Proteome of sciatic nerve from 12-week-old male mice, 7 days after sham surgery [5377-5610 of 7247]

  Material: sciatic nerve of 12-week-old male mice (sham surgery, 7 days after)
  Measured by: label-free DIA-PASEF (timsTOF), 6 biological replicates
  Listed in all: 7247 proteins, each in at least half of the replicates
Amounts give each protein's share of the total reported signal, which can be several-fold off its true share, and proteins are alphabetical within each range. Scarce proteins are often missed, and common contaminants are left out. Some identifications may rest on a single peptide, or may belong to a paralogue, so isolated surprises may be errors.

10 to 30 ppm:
gene,protein id,protein name
Abca7,Q91V24,ATP-binding cassette sub-family A member 7
Abcb6,Q9DC29,ATP-binding cassette sub-family B member 6
Acp3,Q8CE08,Prostatic acid phosphatase
Adhfe1,Q8R0N6,"Hydroxyacid-oxoacid transhydrogenase, mitochondrial"
Agtpbp1,Q641K1,Cytosolic carboxypeptidase 1
Alg11,Q3TZM9,"GDP-Man:Man(3)GlcNAc(2)-PP-Dol alpha-1,2-mannosyltransferase"
Alox12,P39655,Polyunsaturated fatty acid lipoxygenase ALOX12
Arfgef3,Q3UGY8,Brefeldin A-inhibited guanine nucleotide-exchange protein 3
Arhgef37,A1IGU4,Rho guanine nucleotide exchange factor 37
Arid1b,E9Q4N7,AT-rich interactive domain-containing protein 1B
Arxes1/Arxes2,C0HK79,Adipocyte-related X-chromosome expressed sequence 1
Bcl2l2,P70345,Bcl-2-like protein 2
Cacnb1/Cacnb2/Cacnb3/…,Q8R3Z5,Voltage-dependent L-type calcium channel subunit beta-1
Casp9,Q8C3Q9,Caspase-9
Ccdc80,Q8R2G6,Coiled-coil domain-containing protein 80
Ccdc91,Q9D8L5,Coiled-coil domain-containing protein 91
Cd276,Q8VE98,CD276 antigen
Cd84,Q18PI6,SLAM family member 5
Cdk2,P97377,Cyclin-dependent kinase 2
Cdk6,Q64261,Cyclin-dependent kinase 6
Cdkn2c,Q60772,Cyclin-dependent kinase 4 inhibitor C
Cmip,Q9D486,C-Maf-inducing protein
Commd8,Q9CZG3,COMM domain-containing protein 8
Coq3,Q8BMS4,"Ubiquinone biosynthesis O-methyltransferase, mitochondrial"
Cstf1,Q99LC2,Cleavage stimulation factor subunit 1
Ctdnep1,Q3TP92,CTD nuclear envelope phosphatase 1
Cuedc1,Q8R3V6,CUE domain-containing protein 1
Cux1,Cux1,
Cyp2d26,Q8CIM7,Cytochrome P450 2D26
Cys1,Q8R4T1,Cystin-1
Dennd5a,Q6PAL8,DENN domain-containing protein 5A
Dnttip1,Q99LB0,Deoxynucleotidyltransferase terminal-interacting protein 1
Dnttip2,Q8R2M2,Deoxynucleotidyltransferase terminal-interacting protein 2
Dpcd,Q8BPA8,Protein DPCD
Dstyk,Q6XUX1,Dual serine/threonine and tyrosine protein kinase
Eng,Q63961,Endoglin
Erbb3,Q61526,Receptor tyrosine-protein kinase erbB-3
Ergic2,Q9CR89,Endoplasmic reticulum-Golgi intermediate compartment protein 2
Exoc6,Q8R313,Exocyst complex component 6
Fblim1,Q71FD7,Filamin-binding LIM protein 1
Fdft1,P53798,Squalene synthase
Fgd2,Q8BY35,"FYVE, RhoGEF and PH domain-containing protein 2"
Fxn,O35943,"Frataxin, mitochondrial"
Fyttd1,Q91Z49,UAP56-interacting factor
Grwd1,Q810D6,Glutamate-rich WD repeat-containing protein 1
Hfe,P70387,Hereditary hemochromatosis protein homolog
Hspb2,Q99PR8,Heat shock protein beta-2
Ifnar2,O35664,Interferon alpha/beta receptor 2
Iglon5,Q8HW98,IgLON family member 5
Igsf3,Q6ZQA6,Immunoglobulin superfamily member 3
Inpp5b,Q8K337,"Type II inositol 1,4,5-trisphosphate 5-phosphatase"
Inpp5j,P59644,"Phosphatidylinositol 4,5-bisphosphate 5-phosphatase A"
Irf2bp2,E9Q1P8,Interferon regulatory factor 2-binding protein 2
Itm2a,Q61500,Integral membrane protein 2A
Kank3,Q9Z1P7,KN motif and ankyrin repeat domain-containing protein 3
Kcp,Q3U492,Kielin/chordin-like protein
Kdm3b,Q6ZPY7,Lysine-specific demethylase 3B
Kmt2a,P55200,Histone-lysine N-methyltransferase 2A
Leprot,O89013,Leptin receptor gene-related protein
Ltn1,Q6A009,E3 ubiquitin-protein ligase listerin
Mak16,Q8BGS0,Protein MAK16 homolog
Mbnl2,Q8C181,Muscleblind-like protein 2
Mdk,P12025,Midkine
Mettl3,Q8C3P7,N(6)-adenosine-methyltransferase catalytic subunit METTL3
Micu3,Q9CTY5,"Calcium uptake protein 3, mitochondrial"
Mios,Q8VE19,GATOR2 complex protein MIOS
Mix23,Q8R3Q6,Protein MIX23
Mocs3,A2BDX3,Adenylyltransferase and sulfurtransferase MOCS3
Mpp7,Q8BVD5,MAGUK p55 subfamily member 7
Mre11,Q61216,Double-strand break repair protein MRE11
Mrps11,Q9DCA2,Small ribosomal subunit protein uS11m
Mrps33,Q9D2R8,Small ribosomal subunit protein mS33
Mtmr10,Q7TPM9,Myotubularin-related protein 10
Nf2,P46662,Merlin
Otulin,Q3UCV8,Ubiquitin thioesterase otulin
P33monox,Q9DBN4,Putative monooxygenase p33MONOX
Pafah2,Q8VDG7,"Platelet-activating factor acetylhydrolase 2, cytoplasmic"
Pbrm1,Q8BSQ9,Protein polybromo-1
Pdcd2,P46718,Programmed cell death protein 2
Phf2,Q9WTU0,Lysine-specific demethylase PHF2
Phip,Q8VDD9,PH-interacting protein
Pik3c2a,Q61194,Phosphatidylinositol 4-phosphate 3-kinase C2 domain-containing subunit alpha
Pkhd1l1,Q80ZA4,Fibrocystin-L
Pld2,P97813,Phospholipase D2
Plxna4,Q80UG2,Plexin-A4
Pnkd,Q69ZP3,Probable thioesterase PNKD
Polr2i,P60898,DNA-directed RNA polymerase II subunit RPB9
Pqbp1,Q91VJ5,Polyglutamine-binding protein 1
Psen1,P49769,Presenilin-1
Rab9b,Q8BHH2,Ras-related protein Rab-9B
Rasa2,P58069,Ras GTPase-activating protein 2
Rbm7,Q9CQT2,RNA-binding protein 7
Rcbtb2,Q99LJ7,RCC1 and BTB domain-containing protein 2
Rfc1,P35601,Replication factor C subunit 1
Rft1,Q8C3B8,Man(5)GlcNAc(2)-PP-dolichol translocation protein RFT1
Ripk2,P58801,Receptor-interacting serine/threonine-protein kinase 2
Rnf2,Q9CQJ4,E3 ubiquitin-protein ligase RING2
Rps6ka5,Q8C050,Ribosomal protein S6 kinase alpha-5
Rragb,Q6NTA4,Ras-related GTP-binding protein B
Rrm2/Rrm2b,P11157,Ribonucleoside-diphosphate reductase subunit M2
Scn3a/Scn9a,A2ASI5,Sodium channel protein type 3 subunit alpha
Scoc,Q78YZ6,Short coiled-coil protein
Sfrp2,P97299,Secreted frizzled-related protein 2
Sidt2,Q8CIF6,SID1 transmembrane family member 2
Slc33a1,Q99J27,Acetyl-coenzyme A transporter 1
Slc38a10,Q5I012,Solute carrier family 38 member 10
Slco2a1,Q9EPT5,Solute carrier organic anion transporter family member 2A1
Smpdl3a,P70158,Cyclic GMP-AMP phosphodiesterase SMPDL3A
Spin1,Q61142,Spindlin-1
Srp9,P49962,Signal recognition particle 9 kDa protein
Stn1,Q8K2X3,CST complex subunit STN1
Tab2,Q99K90,TGF-beta-activated kinase 1 and MAP3K7-binding protein 2
Tamm41,Q3TUH1,"Phosphatidate cytidylyltransferase, mitochondrial"
Tbc1d9/Tbc1d9b,Q3UYK3,TBC1 domain family member 9
Tcaf2,Q921K8,TRPM8 channel-associated factor 2
Tle3,Q08122,Transducin-like enhancer protein 3
Tm4sf1,Q64302,Transmembrane 4 L6 family member 1
Tmcc3,Q8R310,Transmembrane and coiled-coil domain protein 3
Tmem38b,Q9DAV9,Trimeric intracellular cation channel type B
Tmprss5,Q9ER04,Transmembrane protease serine 5
Trim14,Q8BVW3,Tripartite motif-containing protein 14
Triqk,B2B9E1,Triple QxxK/R motif-containing protein
Tsen15,Q8R3W5,tRNA-splicing endonuclease subunit Sen15
Ttc4,Q8R3H9,Tetratricopeptide repeat protein 4
Txndc15,Q6P6J9,Thioredoxin domain-containing protein 15
Wdfy4,E9Q2M9,WD repeat- and FYVE domain-containing protein 4
Wwc2,Q6NXJ0,Protein WWC2
Zc3hc1,Q80YV2,Zinc finger C3HC-type protein 1

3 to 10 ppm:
gene,accession,protein name
Adcy9,P51830,Adenylate cyclase type 9
Ago3,Q8CJF9,Protein argonaute-3
Atp8a2,P98200,Phospholipid-transporting ATPase IB
Birc2,Q62210,Baculoviral IAP repeat-containing protein 2
Bmpr1a,P36895,Bone morphogenetic protein receptor type-1A
Brd4,Q9ESU6,Bromodomain-containing protein 4
Ca14,Q9WVT6,Carbonic anhydrase 14
Camlg,P49070,Guided entry of tail-anchored proteins factor CAMLG
Ccdc51,Q3URS9,Mitochondrial potassium channel
Clcn6,O35454,H(+)/Cl(-) exchange transporter 6
Cldn5,O54942,Claudin-5
Cmtm7,Q9ESD6,CKLF-like MARVEL transmembrane domain-containing protein 7
Cnot7,Q60809,CCR4-NOT transcription complex subunit 7
Cox7a2l,Cox7a2l,
Cpne8,Q9DC53,Copine-8
Cwc27,Q3TKY6,Spliceosome-associated protein CWC27 homolog
D6Wsu163e,D6Wsu163e,"DNA segment, Chr 6, Wayne State University 163, expressed"
Dcaf11,Q91VU6,DDB1- and CUL4-associated factor 11
Dmac2l,Q9CRA7,"ATP synthase subunit s, mitochondrial"
Dusp22,Q99N11,Dual specificity protein phosphatase 22
Dusp23,Q6NT99,Dual specificity protein phosphatase 23
Edc3,Q8K2D3,Enhancer of mRNA-decapping protein 3
Eif4e2,Q8BMB3,Eukaryotic translation initiation factor 4E type 2
Eif4ebp2,P70445,Eukaryotic translation initiation factor 4E-binding protein 2
Elp6,Q8BK75,Elongator complex protein 6
Fchsd2,Q3USJ8,F-BAR and double SH3 domains protein 2
Focad,A2AKG8,Focadhesin
Gemin5,Q8BX17,Gem-associated protein 5
Gtf2e1,Q9D0D5,General transcription factor IIE subunit 1
Gtf3c1,Q8K284,General transcription factor 3C polypeptide 1
Hlcs,Q920N2,Biotin--protein ligase
Impdh1,P50096,Inosine-5'-monophosphate dehydrogenase 1
Ip6k1,Q6PD10,Inositol hexakisphosphate kinase 1
Ipo13,Q8K0C1,Importin-13
Itga4,Q00651,Integrin alpha-4
Kctd10,Q922M3,BTB/POZ domain-containing adapter for CUL3-mediated RhoA degradation protein 3
Klf13,Q9JJZ6,Krueppel-like factor 13
Lage3,Q9CR70,EKC/KEOPS complex subunit Lage3
Lonp2,Q9DBN5,"Lon protease homolog 2, peroxisomal"
Lpin1,Q91ZP3,Phosphatidate phosphatase LPIN1
Lrrc20,Q8CI70,Leucine-rich repeat-containing protein 20
Magi3,Q9EQJ9,"Membrane-associated guanylate kinase, WW and PDZ domain-containing protein 3"
Med24,Q99K74,Mediator of RNA polymerase II transcription subunit 24
Mif4gd,Q3UBZ5,MIF4G domain-containing protein
Ncapd2,Q8K2Z4,Condensin complex subunit 1
Ndufaf7,Q9CWG8,"Protein arginine methyltransferase NDUFAF7, mitochondrial"
Nfyb,P63139,Nuclear transcription factor Y subunit beta
Nfyc,P70353,Nuclear transcription factor Y subunit gamma
Nhsl2,B1AXH1,NHS-like protein 2
Nop2,Q922K7,28S rRNA (cytosine-C(5))-methyltransferase
Ntn1,O09118,Netrin-1
Nup210,Q9QY81,Nuclear pore membrane glycoprotein 210
P2ry12,Q9CPV9,P2Y purinoceptor 12
Pank2/Pank3,Q7M753,"Pantothenate kinase 2, mitochondrial"
Paqr4,Q9JJE4,Progestin and adipoQ receptor family member 4
Pcm1,Q9R0L6,Pericentriolar material 1 protein
Pelp1,Q9DBD5,"Proline-, glutamic acid- and leucine-rich protein 1"
Phactr4,Q501J7,Phosphatase and actin regulator 4
Pid1,Q3UBG2,"PTB-containing, cubilin and LRP1-interacting protein"
Pik3ap1,Q9EQ32,Phosphoinositide 3-kinase adapter protein 1
Pik3ca,P42337,"Phosphatidylinositol 4,5-bisphosphate 3-kinase catalytic subunit alpha isoform"
Pisd,Q8BSF4,"Phosphatidylserine decarboxylase proenzyme, mitochondrial"
Pmvk,Q9D1G2,Phosphomevalonate kinase
Ppp1r13b,Q62415,Apoptosis-stimulating of p53 protein 1
Ppp1r14b,Q62084,Protein phosphatase 1 regulatory subunit 14B
Ppp3cc,P48455,Serine/threonine-protein phosphatase 2B catalytic subunit gamma isoform
Pros1,Q08761,Vitamin K-dependent protein S
Prpf4b,Prpf4b,
Ptx3,P48759,Pentraxin-related protein PTX3
Rassf4,Q8CB96,Ras association domain-containing protein 4
Rb1cc1,Q9ESK9,RB1-inducible coiled-coil protein 1
Rbm27,Q5SFM8,RNA-binding protein 27
Rbms2,Q8VC70,"RNA-binding motif, single-stranded-interacting protein 2"
Rcbtb1,Q6NXM2,RCC1 and BTB domain-containing protein 1
Rfc3,Q8R323,Replication factor C subunit 3
Rhoj,Q9ER71,Rho-related GTP-binding protein RhoJ
Rpf2,Q9JJ80,Ribosome production factor 2 homolog
Rpl7l1,Q9D8M4,Large ribosomal subunit protein uL30-like 1
Safb2,Q80YR5,Scaffold attachment factor B2
Sbp,P15501,Prostatic spermine-binding protein
Sfxn2,Q925N2,Sideroflexin-2
Slc12a6,Q924N4,Solute carrier family 12 member 6
Slc25a19,Q9DAM5,Mitochondrial thiamine pyrophosphate carrier
Snx33,Q4VAA7,Sorting nexin-33
Spata13,Q5DU57,Spermatogenesis-associated protein 13
Srpk1,O70551,SRSF protein kinase 1
Stard3,Q61542,StAR-related lipid transfer protein 3
Sytl2,Q99N50,Synaptotagmin-like protein 2
Tdrp,Q8C5P7,Testis development-related protein
Telo2,Q9DC40,Telomere length regulation protein TEL2 homolog
Tgoln1,Q62313,Trans-Golgi network integral membrane protein 1
Themis2,Q91YX0,Protein THEMIS2
Tmem175,Q9CXY1,Endosomal/lysosomal proton channel TMEM175
Ttc27,Q8CD92,Tetratricopeptide repeat protein 27
Ttc7a,Q8BGB2,Tetratricopeptide repeat protein 7A
Ube2a,Q9Z255,Ubiquitin-conjugating enzyme E2 A
Ubtd2,Q6PGH0,Ubiquitin domain-containing protein 2
Vav2,Q60992,Guanine nucleotide exchange factor VAV2
Wapl,Q65Z40,Wings apart-like protein homolog
Wdr43,Q6ZQL4,WD repeat-containing protein 43
Wrnip1,Q91XU0,ATPase WRNIP1
Yipf3,Q3UDR8,Protein YIPF3
Zc3h11a,Q6NZF1,Zinc finger CCCH domain-containing protein 11A
Zcchc8,Q9CYA6,Zinc finger CCHC domain-containing protein 8
Zfand6,Q9DCH6,AN1-type zinc finger protein 6
Zswim8,Q3UHH1,Zinc finger SWIM domain-containing protein 8